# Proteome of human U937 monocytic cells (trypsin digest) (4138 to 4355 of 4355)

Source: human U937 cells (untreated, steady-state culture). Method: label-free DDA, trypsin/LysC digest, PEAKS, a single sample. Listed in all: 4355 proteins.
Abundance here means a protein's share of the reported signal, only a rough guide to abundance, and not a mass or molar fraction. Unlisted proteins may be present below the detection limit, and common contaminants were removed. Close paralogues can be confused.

| Rank | Gene | Accession | Name | Amount (ppm) |
| --- | --- | --- | --- | --- |
| 4138 | TSPAN14 | Q8NG11 | Tetraspanin-14 | 1.9 |
| 4139 | MRPS24 | Q96EL2 | Small ribosomal subunit protein uS3m | 1.9 |
| 4140 | ZNF768 | Q9H5H4 | Zinc finger protein 768 | 1.9 |
| 4141 | SLBP | Q14493 | Histone RNA hairpin-binding protein | 1.9 |
| 4142 | MMRN1 | Q13201 | Multimerin-1 | 1.9 |
| 4143 | KLHL11 | Q9NVR0 | Kelch-like protein 11 | 1.9 |
| 4144 | STAG1 | Q8WVM7 | Cohesin subunit SA-1 | 1.9 |
| 4145 | RIPK1 | Q13546 | Receptor-interacting serine/threonine-protein kinase 1 | 1.9 |
| 4146 | FASTKD2 | Q9NYY8 | FAST kinase domain-containing protein 2, mitochondrial | 1.9 |
| 4147 | GOSR1 | O95249 | Golgi SNAP receptor complex member 1 | 1.9 |
| 4148 | MYO19 | Q96H55 | Unconventional myosin-XIX | 1.9 |
| 4149 | SRGAP2 | O75044 | SLIT-ROBO Rho GTPase-activating protein 2 | 1.9 |
| 4150 | SIGLEC6 | O43699 | Sialic acid-binding Ig-like lectin 6 | 1.9 |
| 4151 | ZC3H12D | A2A288 | Probable ribonuclease ZC3H12D | 1.9 |
| 4152 | NQO1 | P15559 | NAD(P)H dehydrogenase [quinone] 1 | 1.9 |
| 4153 | ZWILCH | Q9H900 | Protein zwilch homolog | 1.8 |
| 4154 | DHX40 | Q8IX18 | Probable ATP-dependent RNA helicase DHX40 | 1.8 |
| 4155 | DEGS1 | O15121 | Sphingolipid delta(4)-desaturase DES1 | 1.8 |
| 4156 | NEDD4L | Q96PU5 | E3 ubiquitin-protein ligase NEDD4-like | 1.8 |
| 4157 | PDLIM5 | Q96HC4 | PDZ and LIM domain protein 5 | 1.8 |
| 4158 | TRAPPC1 | Q9Y5R8 | Trafficking protein particle complex subunit 1 | 1.8 |
| 4159 | GATD1 | Q8NB37 | Glutamine amidotransferase-like class 1 domain-containing protein 1 | 1.8 |
| 4160 | FASTKD1 | Q53R41 | FAST kinase domain-containing protein 1, mitochondrial | 1.8 |
| 4161 | ACD | Q96AP0 | Adrenocortical dysplasia protein homolog | 1.8 |
| 4162 | CYBB | P04839 | NADPH oxidase 2 | 1.8 |
| 4163 | GPS2 | Q13227 | G protein pathway suppressor 2 | 1.8 |
| 4164 | RBSN | Q9H1K0 | Rabenosyn-5 | 1.8 |
| 4165 | R3HCC1 | Q9Y3T6 | R3H and coiled-coil domain-containing protein 1 | 1.8 |
| 4166 | ALG1 | Q9BT22 | Chitobiosyldiphosphodolichol beta-mannosyltransferase | 1.8 |
| 4167 | TAF1 | P21675 | Transcription initiation factor TFIID subunit 1 | 1.8 |
| 4168 | XPO6 | Q96QU8 | Exportin-6 | 1.8 |
| 4169 | CNTRL | Q7Z7A1 | Centriolin | 1.8 |
| 4170 | LEF1 | Q9UJU2 | Lymphoid enhancer-binding factor 1 | 1.8 |
| 4171 | TMEM201 | Q5SNT2 | Transmembrane protein 201 | 1.8 |
| 4172 | INIP | Q9NRY2 | SOSS complex subunit C | 1.7 |
| 4173 | TMEM41A | Q96HV5 | Transmembrane protein 41A | 1.7 |
| 4174 | EXOC3 | O60645 | Exocyst complex component 3 | 1.7 |
| 4175 | JUNB | P17275 | Transcription factor JunB | 1.7 |
| 4176 | MGA | Q8IWI9 | MAX gene-associated protein | 1.7 |
| 4177 | TYW3 | Q6IPR3 | tRNA wybutosine-synthesizing protein 3 homolog | 1.7 |
| 4178 | NSUN4 | Q96CB9 | 5-cytosine rRNA methyltransferase NSUN4 | 1.7 |
| 4179 | CWC25 | Q9NXE8 | Pre-mRNA-splicing factor CWC25 homolog | 1.7 |
| 4180 | ZNF574 | Q6ZN55 | Zinc finger protein 574 | 1.7 |
| 4181 | AGL | P35573 | Glycogen debranching enzyme | 1.7 |
| 4182 | METTL3 | Q86U44 | N(6)-adenosine-methyltransferase catalytic subunit METTL3 | 1.7 |
| 4183 | TIMM21 | Q9BVV7 | Mitochondrial import inner membrane translocase subunit Tim21 | 1.7 |
| 4184 | TAF2 | Q6P1X5 | Transcription initiation factor TFIID subunit 2 | 1.7 |
| 4185 | FCHO1 | O14526 | F-BAR domain only protein 1 | 1.7 |
| 4186 | RPS6KB2 | Q9UBS0 | Ribosomal protein S6 kinase beta-2 | 1.7 |
| 4187 | RRBP1 | Q9P2E9 | Ribosome-binding protein 1 | 1.7 |
| 4188 | SMARCAL1 | Q9NZC9 | SWI/SNF-related matrix-associated actin-dependent regulator of chromatin subfamily A-like protein 1 | 1.7 |
| 4189 | PHC3 | Q8NDX5 | Polyhomeotic-like protein 3 | 1.7 |
| 4190 | ADAM9 | Q13443 | Disintegrin and metalloproteinase domain-containing protein 9 | 1.7 |
| 4191 | EMC4 | Q5J8M3 | ER membrane protein complex subunit 4 | 1.7 |
| 4192 | MPP7 | Q5T2T1 | MAGUK p55 subfamily member 7 | 1.7 |
| 4193 | COQ8B | Q96D53 | Atypical kinase COQ8B, mitochondrial | 1.7 |
| 4194 | ITPKC | Q96DU7 | Inositol-trisphosphate 3-kinase C | 1.7 |
| 4195 | TRAF2 | Q12933 | TNF receptor-associated factor 2 | 1.7 |
| 4196 | WDCP | Q9H6R7 | WD repeat and coiled-coil-containing protein | 1.7 |
| 4197 | CLN6 | Q9NWW5 | Ceroid-lipofuscinosis neuronal protein 6 | 1.7 |
| 4198 | CCP110 | O43303 | Centriolar coiled-coil protein of 110 kDa | 1.7 |
| 4199 | C4A | P0C0L4 | Complement C4-A | 1.7 |
| 4200 | ANAPC2 | Q9UJX6 | Anaphase-promoting complex subunit 2 | 1.7 |
| 4201 | CEBPE | Q15744 | CCAAT/enhancer-binding protein epsilon | 1.7 |
| 4202 | SAC3D1 | A6NKF1 | SAC3 domain-containing protein 1 | 1.7 |
| 4203 | FAM114A1 | Q8IWE2 | Protein NOXP20 | 1.7 |
| 4204 | SPINDOC | Q9BUA3 | Spindlin interactor and repressor of chromatin-binding protein | 1.7 |
| 4205 | AKT1 | P31749 | RAC-alpha serine/threonine-protein kinase | 1.7 |
| 4206 | ZNF316 | A6NFI3 | Zinc finger protein 316 | 1.7 |
| 4207 | FEM1B | Q9UK73 | Protein fem-1 homolog B | 1.6 |
| 4208 | POGK | Q9P215 | Pogo transposable element with KRAB domain | 1.6 |
| 4209 | SDR39U1 | Q9NRG7 | Epimerase family protein SDR39U1 | 1.6 |
| 4210 | IPO13 | O94829 | Importin-13 | 1.6 |
| 4211 | RHOQ | P17081 | Rho-related GTP-binding protein RhoQ | 1.6 |
| 4212 | POP4 | O95707 | Ribonuclease P protein subunit p29 | 1.6 |
| 4213 | EHHADH | Q08426 | Peroxisomal bifunctional enzyme | 1.6 |
| 4214 | SH3GLB2 | Q9NR46 | Endophilin-B2 | 1.6 |
| 4215 | ZNF830 | Q96NB3 | Zinc finger protein 830 | 1.6 |
| 4216 | CRBN | Q96SW2 | Protein cereblon | 1.6 |
| 4217 | TYW5 | A2RUC4 | tRNA wybutosine-synthesizing protein 5 | 1.6 |
| 4218 | BICRA | Q9NZM4 | BRD4-interacting chromatin-remodeling complex-associated protein | 1.6 |
| 4219 | ZNF250 | P15622 | Zinc finger protein 250 | 1.6 |
| 4220 | DENND4B | O75064 | DENN domain-containing protein 4B | 1.6 |
| 4221 | NUP98 | P52948 | Nuclear pore complex protein Nup98-Nup96 | 1.6 |
| 4222 | MACO1 | Q8N5G2 | Macoilin | 1.6 |
| 4223 | EXD2 | Q9NVH0 | Exonuclease 3'-5' domain-containing protein 2 | 1.6 |
| 4224 | MCCC2 | Q9HCC0 | Methylcrotonoyl-CoA carboxylase beta chain, mitochondrial | 1.6 |
| 4225 | PIGO | Q8TEQ8 | GPI ethanolamine phosphate transferase 3, catalytic subunit | 1.6 |
| 4226 | NCOA6 | Q14686 | Nuclear receptor coactivator 6 | 1.6 |
| 4227 | KIFBP | Q96EK5 | KIF-binding protein | 1.5 |
| 4228 | PAPOLG | Q9BWT3 | Poly(A) polymerase gamma | 1.5 |
| 4229 | CLPTM1L | Q96KA5 | Lipid scramblase CLPTM1L | 1.5 |
| 4230 | HIF1AN | Q9NWT6 | Hypoxia-inducible factor 1-alpha inhibitor | 1.5 |
| 4231 | SMG6 | Q86US8 | Telomerase-binding protein EST1A | 1.5 |
| 4232 | CASP7 | P55210 | Caspase-7 | 1.5 |
| 4233 | FAM193A | P78312 | Protein FAM193A | 1.5 |
| 4234 | PHF19 | Q5T6S3 | PHD finger protein 19 | 1.5 |
| 4235 | SLC6A6 | P31641 | Sodium- and chloride-dependent taurine transporter | 1.5 |
| 4236 | SNF8 | Q96H20 | Vacuolar-sorting protein SNF8 | 1.5 |
| 4237 | PPP3CC | P48454 | Serine/threonine-protein phosphatase 2B catalytic subunit gamma isoform | 1.5 |
| 4238 | IL6R | P08887 | Interleukin-6 receptor subunit alpha | 1.5 |
| 4239 | RBM45 | Q8IUH3 | RNA-binding protein 45 | 1.5 |
| 4240 | GPC1 | P35052 | Glypican-1 | 1.5 |
| 4241 | F9 | P00740 | Coagulation factor IX | 1.5 |
| 4242 | WDR11 | Q9BZH6 | WD repeat-containing protein 11 | 1.4 |
| 4243 | NXF3 | Q9H4D5 | Nuclear RNA export factor 3 | 1.4 |
| 4244 | PABIR2 | Q7Z309 | PABIR family member 2 | 1.4 |
| 4245 | BLOC1S3 | Q6QNY0 | Biogenesis of lysosome-related organelles complex 1 subunit 3 | 1.4 |
| 4246 | VMA22 | Q96NT0 | Vacuolar ATPase assembly protein VMA22 | 1.4 |
| 4247 | NARF | Q9UHQ1 | Nuclear prelamin A recognition factor | 1.4 |
| 4248 | INF2 | Q27J81 | Inverted formin-2 | 1.4 |
| 4249 | PEX5 | P50542 | Peroxisomal targeting signal 1 receptor | 1.4 |
| 4250 | SH3BP2 | P78314 | SH3 domain-binding protein 2 | 1.4 |
| 4251 | RNASEL | Q05823 | 2-5A-dependent ribonuclease | 1.4 |
| 4252 | ZWINT | O95229 | Outer kinetochore KNL1 complex subunit ZWINT | 1.4 |
| 4253 | PCMTD1 | Q96MG8 | Protein-L-isoaspartate O-methyltransferase domain-containing protein 1 | 1.4 |
| 4254 | CDC45 | O75419 | Cell division control protein 45 homolog | 1.4 |
| 4255 | EDRF1 | Q3B7T1 | Erythroid differentiation-related factor 1 | 1.4 |
| 4256 | TBC1D24 | Q9ULP9 | TBC1 domain family member 24 | 1.4 |
| 4257 | PRC1 | O43663 | Protein regulator of cytokinesis 1 | 1.4 |
| 4258 | NKIRAS2 | Q9NYR9 | NF-kappa-B inhibitor-interacting Ras-like protein 2 | 1.4 |
| 4259 | RAD17 | O75943 | Cell cycle checkpoint protein RAD17 | 1.4 |
| 4260 | VEZF1 | Q14119 | Vascular endothelial zinc finger 1 | 1.4 |
| 4261 | LCMT1 | Q9UIC8 | Leucine carboxyl methyltransferase 1 | 1.4 |
| 4262 | KIAA2013 | Q8IYS2 | Uncharacterized protein KIAA2013 | 1.4 |
| 4263 | PDE6D | O43924 | Retinal rod rhodopsin-sensitive cGMP 3',5'-cyclic phosphodiesterase subunit delta | 1.4 |
| 4264 | TENT2 | Q6PIY7 | Poly(A) RNA polymerase GLD2 | 1.4 |
| 4265 | RASSF5 | Q8WWW0 | Ras association domain-containing protein 5 | 1.4 |
| 4266 | ALG6 | Q9Y672 | Dolichyl pyrophosphate Man9GlcNAc2 alpha-1,3-glucosyltransferase | 1.4 |
| 4267 | CCNL2 | Q96S94 | Cyclin-L2 | 1.4 |
| 4268 | HSP90AA4P | Q58FG1 | Putative heat shock protein HSP 90-alpha A4 | 1.4 |
| 4269 | ATXN2L | Q8WWM7 | Ataxin-2-like protein | 1.4 |
| 4270 | BCAS3 | Q9H6U6 | BCAS3 microtubule associated cell migration factor | 1.4 |
| 4271 | FRY | Q5TBA9 | Protein furry homolog | 1.3 |
| 4272 | DDX28 | Q9NUL7 | Probable ATP-dependent RNA helicase DDX28 | 1.3 |
| 4273 | GIGYF1 | O75420 | GRB10-interacting GYF protein 1 | 1.3 |
| 4274 | PRPF18 | Q99633 | Pre-mRNA-splicing factor 18 | 1.3 |
| 4275 | GFM2 | Q969S9 | Ribosome-releasing factor 2, mitochondrial | 1.3 |
| 4276 | INTS6 | Q9UL03 | Integrator complex subunit 6 | 1.3 |
| 4277 | CDK5RAP1 | Q96SZ6 | Mitochondrial tRNA methylthiotransferase CDK5RAP1 | 1.3 |
| 4278 | ALG5 | Q9Y673 | Dolichyl-phosphate beta-glucosyltransferase | 1.3 |
| 4279 | HAUS1 | Q96CS2 | HAUS augmin-like complex subunit 1 | 1.3 |
| 4280 | MAN2A2 | P49641 | Alpha-mannosidase 2x | 1.3 |
| 4281 | TADA2B | Q86TJ2 | Transcriptional adapter 2-beta | 1.3 |
| 4282 | ANKRD44 | Q8N8A2 | Serine/threonine-protein phosphatase 6 regulatory ankyrin repeat subunit B | 1.3 |
| 4283 | TRNAU1AP | Q9NX07 | tRNA selenocysteine 1-associated protein 1 | 1.3 |
| 4284 | LRRC1 | Q9BTT6 | Leucine-rich repeat-containing protein 1 | 1.3 |
| 4285 | AP4E1 | Q9UPM8 | AP-4 complex subunit epsilon-1 | 1.3 |
| 4286 | DCP2 | Q8IU60 | m7GpppN-mRNA hydrolase | 1.3 |
| 4287 | NSMCE1 | Q8WV22 | Non-structural maintenance of chromosomes element 1 homolog | 1.3 |
| 4288 | CCM2 | Q9BSQ5 | Cerebral cavernous malformations 2 protein | 1.3 |
| 4289 | MED1 | Q15648 | Mediator of RNA polymerase II transcription subunit 1 | 1.3 |
| 4290 | ZNF614 | Q8N883 | Zinc finger protein 614 | 1.3 |
| 4291 | THAP12 | O43422 | 52 kDa repressor of the inhibitor of the protein kinase | 1.3 |
| 4292 | SEZ6L2 | Q6UXD5 | Seizure 6-like protein 2 | 1.2 |
| 4293 | IFRD2 | Q12894 | Interferon-related developmental regulator 2 | 1.2 |
| 4294 | TNFAIP2 | Q03169 | Tumor necrosis factor alpha-induced protein 2 | 1.2 |
| 4295 | CSF2RA | P15509 | Granulocyte-macrophage colony-stimulating factor receptor subunit alpha | 1.2 |
| 4296 | MROH1 | Q8NDA8 | Maestro heat-like repeat-containing protein family member 1 | 1.2 |
| 4297 | AFTPH | Q6ULP2 | Aftiphilin | 1.2 |
| 4298 | KDM3A | Q9Y4C1 | Lysine-specific demethylase 3A | 1.2 |
| 4299 | GTPBP6 | O43824 | Putative GTP-binding protein 6 | 1.2 |
| 4300 | PIBF1 | Q8WXW3 | Progesterone-induced-blocking factor 1 | 1.2 |
| 4301 | ATG4B | Q9Y4P1 | Cysteine protease ATG4B | 1.2 |
| 4302 | TMLHE | Q9NVH6 | Trimethyllysine dioxygenase, mitochondrial | 1.2 |
| 4303 | ARMC1 | Q9NVT9 | Armadillo repeat-containing protein 1 | 1.2 |
| 4304 | MIS12 | Q9H081 | Protein MIS12 homolog | 1.1 |
| 4305 | NSUN6 | Q8TEA1 | tRNA (cytosine(72)-C(5))-methyltransferase NSUN6 | 1.1 |
| 4306 | DPYD | Q12882 | Dihydropyrimidine dehydrogenase [NADP(+)] | 1.1 |
| 4307 | BRIP1 | Q9BX63 | Fanconi anemia group J protein | 1.1 |
| 4308 | APOBEC3F | Q8IUX4 | DNA dC->dU-editing enzyme APOBEC-3F | 1.1 |
| 4309 | NPTXR | O95502 | Neuronal pentraxin receptor | 1.1 |
| 4310 | ATP11B | Q9Y2G3 | Phospholipid-transporting ATPase IF | 1.1 |
| 4311 | ACYP1 | P07311 | Acylphosphatase-1 | 1.1 |
| 4312 | MGRN1 | O60291 | E3 ubiquitin-protein ligase MGRN1 | 1.1 |
| 4313 | RMND5A | Q9H871 | E3 ubiquitin-protein transferase RMND5A | 1.1 |
| 4314 | ATAD5 | Q96QE3 | ATPase family AAA domain-containing protein 5 | 1.1 |
| 4315 | FARS2 | O95363 | Phenylalanine--tRNA ligase, mitochondrial | 1.1 |
| 4316 | OSBPL9 | Q96SU4 | Oxysterol-binding protein-related protein 9 | 1.1 |
| 4317 | NFKBIL1 | Q9UBC1 | NF-kappa-B inhibitor-like protein 1 | 1.1 |
| 4318 | PHF20L1 | A8MW92 | PHD finger protein 20-like protein 1 | 1.1 |
| 4319 | CHMP2A | O43633 | Charged multivesicular body protein 2a | 1.1 |
| 4320 | HAUS8 | Q9BT25 | HAUS augmin-like complex subunit 8 | 1.1 |
| 4321 | KAT5 | Q92993 | Histone acetyltransferase KAT5 | 1.1 |
| 4322 | RNF167 | Q9H6Y7 | E3 ubiquitin-protein ligase RNF167 | 1 |
| 4323 | RETREG3 | Q86VR2 | Reticulophagy regulator 3 | 1 |
| 4324 | NISCH | Q9Y2I1 | Nischarin | 1 |
| 4325 | IL10RB | Q08334 | Interleukin-10 receptor subunit beta | 1 |
| 4326 | DIS3L2 | Q8IYB7 | DIS3-like exonuclease 2 | 1 |
| 4327 | ZNF143 | P52747 | Zinc finger protein 143 | 1 |
| 4328 | MAU2 | Q9Y6X3 | MAU2 chromatid cohesion factor homolog | 1 |
| 4329 | MLX | Q9UH92 | Max-like protein X | 0.99 |
| 4330 | HEXIM2 | Q96MH2 | Protein HEXIM2 | 0.99 |
| 4331 | KIAA0319L | Q8IZA0 | Dyslexia-associated protein KIAA0319-like protein | 0.99 |
| 4332 | ZMAT2 | Q96NC0 | Zinc finger matrin-type protein 2 | 0.98 |
| 4333 | ATXN7 | O15265 | Ataxin-7 | 0.97 |
| 4334 | HSDL1 | Q3SXM5 | Inactive hydroxysteroid dehydrogenase-like protein 1 | 0.96 |
| 4335 | ZNF121 | P58317 | Zinc finger protein 121 | 0.94 |
| 4336 | PSMB8 | P28062 | Proteasome subunit beta type-8 | 0.93 |
| 4337 | ASPM | Q8IZT6 | Abnormal spindle-like microcephaly-associated protein | 0.93 |
| 4338 | TMC8 | Q8IU68 | Transmembrane channel-like protein 8 | 0.93 |
| 4339 | MAP3K20 | Q9NYL2 | Mitogen-activated protein kinase kinase kinase 20 | 0.92 |
| 4340 | CHPF2 | Q9P2E5 | Chondroitin sulfate glucuronyltransferase | 0.9 |
| 4341 | BAZ2A | Q9UIF9 | Bromodomain adjacent to zinc finger domain protein 2A | 0.89 |
| 4342 | MTMR4 | Q9NYA4 | Phosphatidylinositol-3,5-bisphosphate 3-phosphatase MTMR4 | 0.86 |
| 4343 | MAVS | Q7Z434 | Mitochondrial antiviral-signaling protein | 0.86 |
| 4344 | INPP5K | Q9BT40 | Inositol polyphosphate 5-phosphatase K | 0.84 |
| 4345 | TAMM41 | Q96BW9 | Phosphatidate cytidylyltransferase, mitochondrial | 0.84 |
| 4346 | GTF2H5 | Q6ZYL4 | General transcription factor IIH subunit 5 | 0.77 |
| 4347 | PARP14 | Q460N5 | Protein mono-ADP-ribosyltransferase PARP14 | 0.69 |
| 4348 | TRAPPC12 | Q8WVT3 | Trafficking protein particle complex subunit 12 | 0.68 |
| 4349 | FIG4 | Q92562 | Polyphosphoinositide phosphatase | 0.62 |
| 4350 | H2BC19P | Q6DRA6 | Putative histone H2B type 2-D | 0.61 |
| 4351 | H2BC20P | Q6DN03 | Putative histone H2B type 2-C | 0.61 |
| 4352 | ELP3 | Q9H9T3 | Elongator complex protein 3 | 0.59 |
| 4353 | SNX14 | Q9Y5W7 | Sorting nexin-14 | 0.48 |
| 4354 | FAM118B | Q9BPY3 | Protein FAM118B | 0.09 |
| 4355 | CCDC32 | Q9BV29 | Coiled-coil domain-containing protein 32 | 0.026 |